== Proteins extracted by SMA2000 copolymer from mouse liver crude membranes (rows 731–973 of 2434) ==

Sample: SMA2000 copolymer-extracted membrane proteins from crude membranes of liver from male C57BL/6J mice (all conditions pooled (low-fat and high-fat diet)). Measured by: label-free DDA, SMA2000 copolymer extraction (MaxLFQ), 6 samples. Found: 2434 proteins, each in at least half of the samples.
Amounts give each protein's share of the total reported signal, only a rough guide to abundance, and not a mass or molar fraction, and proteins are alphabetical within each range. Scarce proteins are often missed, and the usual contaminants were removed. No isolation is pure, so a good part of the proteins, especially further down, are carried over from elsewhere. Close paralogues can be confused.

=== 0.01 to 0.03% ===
{"gene name": "Abca3", "protein": "Phospholipid-transporting ATPase ABCA3", "usual location": "endosome and multivesicular body membrane"}
{"gene name": "Abcb4", "protein": "Phosphatidylcholine translocator ABCB4", "usual location": "cell membrane and apical cell membrane"}
{"gene name": "Abcc2", "protein": "ATP-binding cassette sub-family C member 2", "usual location": "apical cell membrane"}
{"gene name": "Abce1", "protein": "ATP-binding cassette sub-family E member 1", "usual location": "cytoplasm and mitochondrion"}
{"gene name": "Abhd14b", "protein": "Putative protein-lysine deacylase ABHD14B", "usual location": "cytoplasm and nucleus"}
{"gene name": "Acaca", "protein": "Acetyl-CoA carboxylase 1", "usual location": "cytoplasm and cytosol"}
{"gene name": "Acadsb", "protein": "Short/branched chain specific acyl-CoA dehydrogenase, mitochondrial", "usual location": "mitochondrion"}
{"gene name": "Aco1", "protein": "Cytoplasmic aconitate hydratase", "usual location": "cytoplasm and cytosol"}
{"gene name": "Acsf2", "protein": "Medium-chain acyl-CoA ligase ACSF2, mitochondrial", "usual location": "mitochondrion"}
{"gene name": "Actr2", "protein": "Actin-related protein 2", "usual location": "cytoplasm and cytoskeleton"}
{"gene name": "Actr3", "protein": "Actin-related protein 3", "usual location": "cytoplasm and cytoskeleton"}
{"gene name": "Afg3l2", "protein": "Mitochondrial inner membrane m-AAA protease component AFG3L2", "usual location": "mitochondrion"}
{"gene name": "Ak3", "protein": "GTP:AMP phosphotransferase AK3, mitochondrial", "usual location": "mitochondrion"}
{"gene name": "Akr1c13", "protein": "Aldo-keto reductase family 1 member C13", "usual location": ""}
{"gene name": "Aldh16a1", "protein": "Aldehyde dehydrogenase family 16 member A1", "usual location": ""}
{"gene name": "Aldh1a7", "protein": "Aldehyde dehydrogenase, cytosolic 1", "usual location": "cytoplasm"}
{"gene name": "Alyref", "protein": "THO complex subunit 4", "usual location": "nucleus and cytoplasm"}
{"gene name": "Amdhd1", "protein": "Probable imidazolonepropionase", "usual location": ""}
{"gene name": "Anpep", "protein": "Aminopeptidase N", "usual location": "cell membrane"}
{"gene name": "Anxa7", "protein": "Annexin A7", "usual location": ""}
{"gene name": "Ap2a2", "protein": "AP-2 complex subunit alpha-2", "usual location": "cell membrane and membrane"}
{"gene name": "Ap2m1", "protein": "AP-2 complex subunit mu", "usual location": "cell membrane and membrane"}
{"gene name": "Apmap", "protein": "Adipocyte plasma membrane-associated protein", "usual location": "membrane"}
{"gene name": "Apoc1", "protein": "Apolipoprotein C-I", "usual location": "secreted"}
{"gene name": "Apoc3", "protein": "Apolipoprotein C-III", "usual location": "secreted"}
{"gene name": "Arcn1", "protein": "Coatomer subunit delta", "usual location": "cytoplasm and Golgi"}
{"gene name": "Arf6", "protein": "ADP-ribosylation factor 6", "usual location": "cytoplasm and cytosol"}
{"gene name": "Arl8b", "protein": "ADP-ribosylation factor-like protein 8B", "usual location": "late endosome membrane and lysosome"}
{"gene name": "Arpc3", "protein": "Actin-related protein 2/3 complex subunit 3", "usual location": "cytoplasm and cytoskeleton"}
{"gene name": "Arpc4", "protein": "Actin-related protein 2/3 complex subunit 4", "usual location": "cytoplasm and cytoskeleton"}
{"gene name": "Asgr2", "protein": "Asialoglycoprotein receptor 2", "usual location": "membrane"}
{"gene name": "Atl2", "protein": "Atlastin-2", "usual location": "endoplasmic reticulum"}
{"gene name": "Bphl", "protein": "Serine hydrolase BPHL", "usual location": "mitochondrion"}
{"gene name": "Btd", "protein": "Biotinidase", "usual location": "secreted and extracellular space"}
{"gene name": "Btf3", "protein": "Transcription factor BTF3", "usual location": "cytoplasm and nucleus"}
{"gene name": "Btf3l4", "protein": "Transcription factor BTF3 homolog 4", "usual location": ""}
{"gene name": "Ca14", "protein": "Carbonic anhydrase 14", "usual location": "membrane"}
{"gene name": "Cap1", "protein": "Adenylyl cyclase-associated protein 1", "usual location": "cell membrane"}
{"gene name": "Capns1", "protein": "Calpain small subunit 1", "usual location": "cytoplasm and cell membrane"}
{"gene name": "Capzb", "protein": "F-actin-capping protein subunit beta", "usual location": "cytoplasm and cytoskeleton"}
{"gene name": "Cbr4", "protein": "3-oxoacyl-[acyl-carrier-protein] reductase", "usual location": "mitochondrion"}
{"gene name": "Ccdc47", "protein": "PAT complex subunit CCDC47", "usual location": "endoplasmic reticulum and rough endoplasmic reticulum membrane"}
{"gene name": "Cd1d1", "protein": "Antigen-presenting glycoprotein CD1d1", "usual location": "cell membrane and endosome membrane"}
{"gene name": "Cd47", "protein": "Leukocyte surface antigen CD47", "usual location": "cell membrane"}
{"gene name": "Cept1", "protein": "Choline/ethanolaminephosphotransferase 1", "usual location": "endoplasmic reticulum and nucleus"}
{"gene name": "Ces2a", "protein": "Pyrethroid hydrolase Ces2a", "usual location": "microsome"}
{"gene name": "Chchd1", "protein": "Small ribosomal subunit protein mS37", "usual location": "mitochondrion and nucleus"}
{"gene name": "Cisd2", "protein": "CDGSH iron-sulfur domain-containing protein 2", "usual location": "endoplasmic reticulum and mitochondrion"}
{"gene name": "Ckmt2", "protein": "Creatine kinase S-type, mitochondrial", "usual location": "mitochondrion"}
{"gene name": "Coasy", "protein": "Bifunctional coenzyme A synthase", "usual location": "cytoplasm and mitochondrion"}
{"gene name": "Copb1", "protein": "Coatomer subunit beta", "usual location": "cytoplasm and Golgi"}
{"gene name": "Copg1", "protein": "Coatomer subunit gamma-1", "usual location": "cytoplasm and cytosol"}
{"gene name": "Coq3", "protein": "Ubiquinone biosynthesis O-methyltransferase, mitochondrial", "usual location": "mitochondrion"}
{"gene name": "Coq7", "protein": "NADPH-dependent 3-demethoxyubiquinone 3-hydroxylase, mitochondrial", "usual location": "mitochondrion"}
{"gene name": "Coq8a", "protein": "Atypical kinase COQ8A, mitochondrial", "usual location": "mitochondrion"}
{"gene name": "Coro1b", "protein": "Coronin-1B", "usual location": "cytoplasm and cytoskeleton"}
{"gene name": "Cox7a1", "protein": "Cytochrome c oxidase subunit 7A1, mitochondrial", "usual location": "mitochondrion"}
{"gene name": "Cox7b", "protein": "Cytochrome c oxidase subunit 7B, mitochondrial", "usual location": "mitochondrion"}
{"gene name": "Cpne1", "protein": "Copine-1", "usual location": "nucleus and cytoplasm"}
{"gene name": "Cryz", "protein": "Quinone oxidoreductase", "usual location": "cytoplasm"}
{"gene name": "Csnk2a1", "protein": "Casein kinase II subunit alpha", "usual location": "nucleus"}
{"gene name": "Ctsd", "protein": "Cathepsin D", "usual location": "lysosome and melanosome"}
{"gene name": "Cul1", "protein": "Cullin-1", "usual location": ""}
{"gene name": "Cyp4a14", "protein": "Cytochrome P450 4A14", "usual location": "endoplasmic reticulum and microsome membrane"}
{"gene name": "Cyp51a1", "protein": "Lanosterol 14-alpha demethylase", "usual location": "endoplasmic reticulum and microsome membrane"}
{"gene name": "Dap3", "protein": "Small ribosomal subunit protein mS29", "usual location": "mitochondrion"}
{"gene name": "Ddb1", "protein": "DNA damage-binding protein 1", "usual location": "cytoplasm and nucleus"}
{"gene name": "Ddx1", "protein": "ATP-dependent RNA helicase DDX1", "usual location": "nucleus and cytoplasm"}
{"gene name": "Ddx39b", "protein": "Spliceosome RNA helicase Ddx39b", "usual location": "nucleus and cytoplasm"}
{"gene name": "Ddx3y", "protein": "ATP-dependent RNA helicase DDX3Y", "usual location": "cytoplasm and nucleus"}
{"gene name": "Derl2", "protein": "Derlin-2", "usual location": "endoplasmic reticulum"}
{"gene name": "Dhcr7", "protein": "7-dehydrocholesterol reductase", "usual location": "endoplasmic reticulum"}
{"gene name": "Dhdh", "protein": "Trans-1,2-dihydrobenzene-1,2-diol dehydrogenase", "usual location": ""}
{"gene name": "Dhx15", "protein": "ATP-dependent RNA helicase DHX15", "usual location": "nucleus and nucleolus"}
{"gene name": "Dnajb11", "protein": "DnaJ homolog subfamily B member 11", "usual location": "endoplasmic reticulum"}
{"gene name": "Dnajb6", "protein": "DnaJ homolog subfamily B member 6", "usual location": "cytoplasm and perinuclear region"}
{"gene name": "Dnajc11", "protein": "DnaJ homolog subfamily C member 11", "usual location": "mitochondrion"}
{"gene name": "Dnase1", "protein": "Deoxyribonuclease-1", "usual location": "secreted and zymogen granule"}
{"gene name": "Dynll2", "protein": "Dynein light chain 2, cytoplasmic", "usual location": "cytoplasm and cytoskeleton"}
{"gene name": "Dysf", "protein": "Dysferlin", "usual location": "cell membrane and sarcolemma"}
{"gene name": "Echdc3", "protein": "Enoyl-CoA hydratase domain-containing protein 3, mitochondrial", "usual location": "mitochondrion"}
{"gene name": "Edf1", "protein": "Endothelial differentiation-related factor 1", "usual location": "cytoplasm and nucleus"}
{"gene name": "Efr3a", "protein": "Protein EFR3 homolog A", "usual location": "cell membrane and cytoplasm"}
{"gene name": "Eif2s2", "protein": "Eukaryotic translation initiation factor 2 subunit 2", "usual location": "cytoplasm and cytosol"}
{"gene name": "Eif2s3x", "protein": "Eukaryotic translation initiation factor 2 subunit 3, X-linked", "usual location": "cytoplasm and cytosol"}
{"gene name": "Eif2s3y", "protein": "Eukaryotic translation initiation factor 2 subunit 3, Y-linked", "usual location": ""}
{"gene name": "Eif3b", "protein": "Eukaryotic translation initiation factor 3 subunit B", "usual location": "cytoplasm and stress granule"}
{"gene name": "Eif3g", "protein": "Eukaryotic translation initiation factor 3 subunit G", "usual location": "cytoplasm and nucleus"}
{"gene name": "Eif3l", "protein": "Eukaryotic translation initiation factor 3 subunit L", "usual location": "cytoplasm"}
{"gene name": "Eif4g1", "protein": "Eukaryotic translation initiation factor 4 gamma 1", "usual location": "cytoplasm and nucleus"}
{"gene name": "Emc7", "protein": "Endoplasmic reticulum membrane protein complex subunit 7", "usual location": "endoplasmic reticulum"}
{"gene name": "Endog", "protein": "Endonuclease G, mitochondrial", "usual location": "mitochondrion"}
{"gene name": "Ergic1", "protein": "Endoplasmic reticulum-Golgi intermediate compartment protein 1", "usual location": "endoplasmic reticulum and Golgi"}
{"gene name": "Erlin2", "protein": "Erlin-2", "usual location": "endoplasmic reticulum"}
{"gene name": "Erp44", "protein": "Endoplasmic reticulum resident protein 44", "usual location": "endoplasmic reticulum"}
{"gene name": "Etf1", "protein": "Eukaryotic peptide chain release factor subunit 1", "usual location": "cytoplasm"}
{"gene name": "Farsa", "protein": "Phenylalanine--tRNA ligase alpha subunit", "usual location": "cytoplasm"}
{"gene name": "Farsb", "protein": "Phenylalanine--tRNA ligase beta subunit", "usual location": "cytoplasm"}
{"gene name": "Fcgrt", "protein": "IgG receptor FcRn large subunit p51", "usual location": "cell membrane and endosome membrane"}
{"gene name": "Fgg", "protein": "Fibrinogen gamma chain", "usual location": "secreted"}
{"gene name": "Fis1", "protein": "Mitochondrial fission 1 protein", "usual location": "mitochondrion and peroxisome"}
{"gene name": "G3bp1", "protein": "Ras GTPase-activating protein-binding protein 1", "usual location": "cytoplasm and cytosol"}
{"gene name": "Gbe1", "protein": "1,4-alpha-glucan-branching enzyme", "usual location": ""}
{"gene name": "Ggcx", "protein": "Vitamin K-dependent gamma-carboxylase", "usual location": "endoplasmic reticulum"}
{"gene name": "Gldc", "protein": "Glycine dehydrogenase (decarboxylating), mitochondrial", "usual location": "mitochondrion"}
{"gene name": "Glo1", "protein": "Lactoylglutathione lyase", "usual location": ""}
{"gene name": "Gls2", "protein": "Glutaminase liver isoform, mitochondrial", "usual location": "mitochondrion"}
{"gene name": "Gpi", "protein": "Glucose-6-phosphate isomerase", "usual location": "cytoplasm and secreted"}
{"gene name": "Gpt", "protein": "Alanine aminotransferase 1", "usual location": "cytoplasm"}
{"gene name": "Gpx4", "protein": "Phospholipid hydroperoxide glutathione peroxidase GPX4", "usual location": "mitochondrion and cytoplasm"}
{"gene name": "Grpel1", "protein": "GrpE protein homolog 1, mitochondrial", "usual location": "mitochondrion"}
{"gene name": "Gsn", "protein": "Gelsolin", "usual location": "cytoplasm and cytoskeleton"}
{"gene name": "H1-5", "protein": "Histone H1.5", "usual location": "nucleus and chromosome"}
{"gene name": "H6pd", "protein": "GDH/6PGL endoplasmic bifunctional protein", "usual location": "endoplasmic reticulum"}
{"gene name": "Hacd2", "protein": "Very-long-chain (3R)-3-hydroxyacyl-CoA dehydratase 2", "usual location": "endoplasmic reticulum"}
{"gene name": "Hibadh", "protein": "3-hydroxyisobutyrate dehydrogenase, mitochondrial", "usual location": "mitochondrion"}
{"gene name": "Higd1a", "protein": "HIG1 domain family member 1A, mitochondrial", "usual location": "mitochondrion"}
{"gene name": "Hmgcl", "protein": "Hydroxymethylglutaryl-CoA lyase, mitochondrial", "usual location": "mitochondrion and peroxisome"}
{"gene name": "Hnrnpf", "protein": "Heterogeneous nuclear ribonucleoprotein F", "usual location": "nucleus and nucleoplasm"}
{"gene name": "Hnrnph2", "protein": "Heterogeneous nuclear ribonucleoprotein H2", "usual location": "nucleus and nucleoplasm"}
{"gene name": "Hoga1", "protein": "4-hydroxy-2-oxoglutarate aldolase, mitochondrial", "usual location": "mitochondrion"}
{"gene name": "Hsp90aa1", "protein": "Heat shock protein HSP 90-alpha", "usual location": "nucleus and cytoplasm"}
{"gene name": "Idh2", "protein": "Isocitrate dehydrogenase [NADP], mitochondrial", "usual location": "mitochondrion"}
{"gene name": "Iigp1", "protein": "Interferon-inducible GTPase 1", "usual location": "cytoplasm and nucleus"}
{"gene name": "Iqgap2", "protein": "Ras GTPase-activating-like protein IQGAP2", "usual location": ""}
{"gene name": "Irgm1", "protein": "Immunity-related GTPase family M protein 1", "usual location": "Golgi and cell membrane"}
{"gene name": "Itpr3", "protein": "Inositol 1,4,5-trisphosphate-gated calcium channel ITPR3", "usual location": "endoplasmic reticulum and cytoplasmic vesicle"}
{"gene name": "Ivd", "protein": "Isovaleryl-CoA dehydrogenase, mitochondrial", "usual location": "mitochondrion"}
{"gene name": "Kars1", "protein": "Lysine--tRNA ligase", "usual location": "cytoplasm and cytosol"}
{"gene name": "Krtcap2", "protein": "Dolichyl-diphosphooligosaccharide--protein glycosyltransferase subunit KCP2", "usual location": "endoplasmic reticulum"}
{"gene name": "L2hgdh", "protein": "L-2-hydroxyglutarate dehydrogenase, mitochondrial", "usual location": "mitochondrion"}
{"gene name": "Ldhd", "protein": "Probable D-lactate dehydrogenase, mitochondrial", "usual location": "mitochondrion"}
{"gene name": "Lipa", "protein": "Lysosomal acid lipase/cholesteryl ester hydrolase", "usual location": "lysosome"}
{"gene name": "Lmna", "protein": "Prelamin-A/C", "usual location": "nucleus and nucleoplasm"}
{"gene name": "Lonp1", "protein": "Lon protease homolog, mitochondrial", "usual location": "mitochondrion"}
{"gene name": "Lpcat3", "protein": "Lysophospholipid acyltransferase 5", "usual location": "endoplasmic reticulum"}
{"gene name": "M6pr", "protein": "Cation-dependent mannose-6-phosphate receptor", "usual location": "lysosome"}
{"gene name": "Man2a1", "protein": "Alpha-mannosidase 2", "usual location": "Golgi"}
{"gene name": "Mgll", "protein": "Monoglyceride lipase", "usual location": "cytoplasm and cytosol"}
{"gene name": "Mgst3", "protein": "Glutathione S-transferase 3, mitochondrial", "usual location": "mitochondrion"}
{"gene name": "Micos10", "protein": "MICOS complex subunit Mic10", "usual location": "mitochondrion"}
{"gene name": "Mif", "protein": "Macrophage migration inhibitory factor", "usual location": "secreted and cytoplasm"}
{"gene name": "Mlec", "protein": "Malectin", "usual location": "endoplasmic reticulum"}
{"gene name": "Mlxipl", "protein": "Carbohydrate-responsive element-binding protein", "usual location": "nucleus"}
{"gene name": "Mmut", "protein": "Methylmalonyl-CoA mutase, mitochondrial", "usual location": "mitochondrion and cytoplasm"}
{"gene name": "Mpdu1", "protein": "Mannose-P-dolichol utilization defect 1 protein", "usual location": "membrane"}
{"gene name": "Mrps23", "protein": "Small ribosomal subunit protein mS23", "usual location": "mitochondrion"}
{"gene name": "Msra", "protein": "Mitochondrial peptide methionine sulfoxide reductase", "usual location": "mitochondrion and cytoplasm"}
{"gene name": "Mtco1", "protein": "Cytochrome c oxidase subunit 1", "usual location": "mitochondrion"}
{"gene name": "Mtnd4", "protein": "NADH-ubiquinone oxidoreductase chain 4", "usual location": "mitochondrion"}
{"gene name": "Mtx1", "protein": "Metaxin-1", "usual location": "mitochondrion"}
{"gene name": "Mug1", "protein": "Murinoglobulin-1", "usual location": "secreted"}
{"gene name": "Mup2", "protein": "Major urinary protein 2", "usual location": "secreted"}
{"gene name": "Mvp", "protein": "Major vault protein", "usual location": "cytoplasm and nucleus"}
{"gene name": "Myl6", "protein": "Myosin light polypeptide 6", "usual location": ""}
{"gene name": "Ncln", "protein": "BOS complex subunit NCLN", "usual location": "endoplasmic reticulum"}
{"gene name": "Nherf1", "protein": "Na(+)/H(+) exchange regulatory cofactor NHE-RF1", "usual location": "cytoplasm and apical cell membrane"}
{"gene name": "Nomo1", "protein": "BOS complex subunit NOMO1", "usual location": "endoplasmic reticulum"}
{"gene name": "Npm1", "protein": "Nucleophosmin", "usual location": "nucleus and nucleolus"}
{"gene name": "Ociad1", "protein": "OCIA domain-containing protein 1", "usual location": "endosome"}
{"gene name": "Ociad2", "protein": "OCIA domain-containing protein 2", "usual location": "endosome and mitochondrion"}
{"gene name": "Pacsin2", "protein": "Protein kinase C and casein kinase substrate in neurons protein 2", "usual location": "cytoplasm and cytoskeleton"}
{"gene name": "Papss2", "protein": "Bifunctional 3'-phosphoadenosine 5'-phosphosulfate synthase 2", "usual location": ""}
{"gene name": "Pdzk1", "protein": "Na(+)/H(+) exchange regulatory cofactor NHE-RF3", "usual location": "membrane and cell membrane"}
{"gene name": "Pebp1", "protein": "Phosphatidylethanolamine-binding protein 1", "usual location": "cytoplasm"}
{"gene name": "Pgm1", "protein": "Phosphoglucomutase-1", "usual location": "cytoplasm"}
{"gene name": "Pitpna", "protein": "Phosphatidylinositol transfer protein alpha isoform", "usual location": "cytoplasm and nucleus"}
{"gene name": "Pitpnb", "protein": "Phosphatidylinositol transfer protein beta isoform", "usual location": "Golgi and endoplasmic reticulum"}
{"gene name": "Pon2", "protein": "Serum paraoxonase/arylesterase 2", "usual location": "membrane"}
{"gene name": "Ppp2r1a", "protein": "Serine/threonine-protein phosphatase 2A 65 kDa regulatory subunit A alpha isoform", "usual location": "cytoplasm and nucleus"}
{"gene name": "Prkcsh", "protein": "Glucosidase 2 subunit beta", "usual location": "endoplasmic reticulum"}
{"gene name": "Psmb8", "protein": "Proteasome subunit beta type-8", "usual location": "cytoplasm and nucleus"}
{"gene name": "Psmd8", "protein": "26S proteasome non-ATPase regulatory subunit 8", "usual location": ""}
{"gene name": "Psme1", "protein": "Proteasome activator complex subunit 1", "usual location": ""}
{"gene name": "Pura", "protein": "Transcriptional activator protein Pur-alpha", "usual location": "nucleus"}
{"gene name": "Q91V76", "protein": "Ester hydrolase C11orf54 homolog", "usual location": "nucleus and cytoplasm"}
{"gene name": "Rab18", "protein": "Ras-related protein Rab-18", "usual location": "endoplasmic reticulum and Golgi"}
{"gene name": "Rab2a", "protein": "Ras-related protein Rab-2A", "usual location": "endoplasmic reticulum and melanosome"}
{"gene name": "Rap1a", "protein": "Ras-related protein Rap-1A", "usual location": "cell membrane and cell junction"}
{"gene name": "Rars1", "protein": "Arginine--tRNA ligase, cytoplasmic", "usual location": "cytoplasm and cytosol"}
{"gene name": "Rbmxl1", "protein": "RNA binding motif protein, X-linked-like-1", "usual location": "nucleus"}
{"gene name": "Retsat", "protein": "All-trans-retinol 13,14-reductase", "usual location": "endoplasmic reticulum"}
{"gene name": "Rtcb", "protein": "RNA-splicing ligase RtcB homolog", "usual location": "nucleus and cytoplasm"}
{"gene name": "Rtn3", "protein": "Reticulon-3", "usual location": "endoplasmic reticulum and Golgi"}
{"gene name": "S100a10", "protein": "Protein S100-A10", "usual location": ""}
{"gene name": "Samm50", "protein": "Sorting and assembly machinery component 50 homolog", "usual location": "mitochondrion and cytoplasm"}
{"gene name": "Scarb1", "protein": "Scavenger receptor class B member 1", "usual location": "cell membrane and membrane"}
{"gene name": "Sec11a", "protein": "Signal peptidase complex catalytic subunit SEC11A", "usual location": "endoplasmic reticulum"}
{"gene name": "Sec63", "protein": "Translocation protein SEC63 homolog", "usual location": "endoplasmic reticulum"}
{"gene name": "Serpina1a", "protein": "Alpha-1-antitrypsin 1-1", "usual location": "secreted"}
{"gene name": "Sfpq", "protein": "Splicing factor, proline- and glutamine-rich", "usual location": "nucleus and cytoplasm"}
{"gene name": "Sfxn2", "protein": "Sideroflexin-2", "usual location": "mitochondrion"}
{"gene name": "Sfxn5", "protein": "Sideroflexin-5", "usual location": "mitochondrion"}
{"gene name": "Sgpl1", "protein": "Sphingosine-1-phosphate lyase 1", "usual location": "endoplasmic reticulum"}
{"gene name": "Slc16a1", "protein": "Monocarboxylate transporter 1", "usual location": "cell membrane and basolateral cell membrane"}
{"gene name": "Slc22a27", "protein": "Solute carrier family 22 member 27", "usual location": "cell membrane"}
{"gene name": "Slc25a12", "protein": "Electrogenic aspartate/glutamate antiporter SLC25A12, mitochondrial", "usual location": "mitochondrion"}
{"gene name": "Slc25a21", "protein": "Mitochondrial 2-oxodicarboxylate carrier", "usual location": "mitochondrion"}
{"gene name": "Slc31a1", "protein": "High affinity copper uptake protein 1", "usual location": "cell membrane and early endosome membrane"}
{"gene name": "Snrpd2", "protein": "Small nuclear ribonucleoprotein Sm D2", "usual location": "cytoplasm and cytosol"}
{"gene name": "Snrpn", "protein": "Small nuclear ribonucleoprotein-associated protein N", "usual location": "nucleus"}
{"gene name": "Sod2", "protein": "Superoxide dismutase [Mn], mitochondrial", "usual location": "mitochondrion"}
{"gene name": "Spcs3", "protein": "Signal peptidase complex subunit 3", "usual location": "endoplasmic reticulum"}
{"gene name": "Srp14", "protein": "Signal recognition particle 14 kDa protein", "usual location": "cytoplasm"}
{"gene name": "Srprb", "protein": "Signal recognition particle receptor subunit beta", "usual location": "endoplasmic reticulum"}
{"gene name": "Stard10", "protein": "START domain-containing protein 10", "usual location": "cell projection and cilium"}
{"gene name": "Stip1", "protein": "Stress-induced-phosphoprotein 1", "usual location": "cytoplasm and nucleus"}
{"gene name": "Stom", "protein": "Stomatin", "usual location": "cell membrane and cytoplasm"}
{"gene name": "Stoml2", "protein": "Stomatin-like protein 2, mitochondrial", "usual location": "cell membrane and mitochondrion"}
{"gene name": "Stt3b", "protein": "Dolichyl-diphosphooligosaccharide--protein glycosyltransferase subunit STT3B", "usual location": "endoplasmic reticulum"}
{"gene name": "Sucla2", "protein": "Succinate--CoA ligase [ADP-forming] subunit beta, mitochondrial", "usual location": "mitochondrion"}
{"gene name": "Tdo2", "protein": "Tryptophan 2,3-dioxygenase", "usual location": ""}
{"gene name": "Tf", "protein": "Serotransferrin", "usual location": "secreted"}
{"gene name": "Tfam", "protein": "Transcription factor A, mitochondrial", "usual location": "mitochondrion and nucleus"}
{"gene name": "Tgm2", "protein": "Protein-glutamine gamma-glutamyltransferase 2", "usual location": "cytoplasm and cytosol"}
{"gene name": "Timm44", "protein": "Mitochondrial import inner membrane translocase subunit TIM44", "usual location": "mitochondrion"}
{"gene name": "Timm50", "protein": "Mitochondrial import inner membrane translocase subunit TIM50", "usual location": "mitochondrion"}
{"gene name": "Tm7sf2", "protein": "Delta(14)-sterol reductase TM7SF2", "usual location": "endoplasmic reticulum and microsome membrane"}
{"gene name": "Tmco1", "protein": "Calcium load-activated calcium channel", "usual location": "endoplasmic reticulum and Golgi"}
{"gene name": "Tmed4", "protein": "Transmembrane emp24 domain-containing protein 4", "usual location": "endoplasmic reticulum"}
{"gene name": "Tmem11", "protein": "Transmembrane protein 11, mitochondrial", "usual location": "mitochondrion"}
{"gene name": "Tmem126a", "protein": "Transmembrane protein 126A", "usual location": "mitochondrion"}
{"gene name": "Tmem19", "protein": "Transmembrane protein 19", "usual location": "membrane"}
{"gene name": "Tmem256", "protein": "Transmembrane protein 256", "usual location": "membrane"}
{"gene name": "Tnnt3", "protein": "Troponin T, fast skeletal muscle", "usual location": ""}
{"gene name": "Tpm2", "protein": "Tropomyosin beta chain", "usual location": "cytoplasm and cytoskeleton"}
{"gene name": "Tsg101", "protein": "Tumor susceptibility gene 101 protein", "usual location": "cytoplasm and early endosome membrane"}
{"gene name": "Ttc39c", "protein": "Tetratricopeptide repeat protein 39C", "usual location": ""}
{"gene name": "Ttr", "protein": "Transthyretin", "usual location": "secreted"}
{"gene name": "Tuba1c", "protein": "Tubulin alpha-1C chain", "usual location": "cytoplasm and cytoskeleton"}
{"gene name": "Txnl1", "protein": "Thioredoxin-like protein 1", "usual location": "cytoplasm and nucleus"}
{"gene name": "Ube2l3", "protein": "Ubiquitin-conjugating enzyme E2 L3", "usual location": "nucleus and cytoplasm"}
{"gene name": "Uggt1", "protein": "UDP-glucose:glycoprotein glucosyltransferase 1", "usual location": "endoplasmic reticulum"}
{"gene name": "Ugt1a9", "protein": "UDP-glucuronosyltransferase 1A9", "usual location": "endoplasmic reticulum"}
{"gene name": "Ugt3a1", "protein": "UDP-glucuronosyltransferase 3A1", "usual location": "membrane"}
{"gene name": "Uqcr11", "protein": "Cytochrome b-c1 complex subunit 10", "usual location": "mitochondrion"}
{"gene name": "Vat1", "protein": "Synaptic vesicle membrane protein VAT-1 homolog", "usual location": "cytoplasm and mitochondrion"}
{"gene name": "Vkorc1", "protein": "Vitamin K epoxide reductase complex subunit 1", "usual location": "endoplasmic reticulum"}
{"gene name": "Vps35", "protein": "Vacuolar protein sorting-associated protein 35", "usual location": "cytoplasm and membrane"}
{"gene name": "Vtn", "protein": "Vitronectin", "usual location": "secreted and extracellular space"}
{"gene name": "Xdh", "protein": "Xanthine dehydrogenase/oxidase", "usual location": "cytoplasm and peroxisome"}
{"gene name": "Ybx1", "protein": "Y-box-binding protein 1", "usual location": "cytoplasm and nucleus"}
{"gene name": "Zmpste24", "protein": "CAAX prenyl protease 1 homolog", "usual location": "endoplasmic reticulum and nucleus"}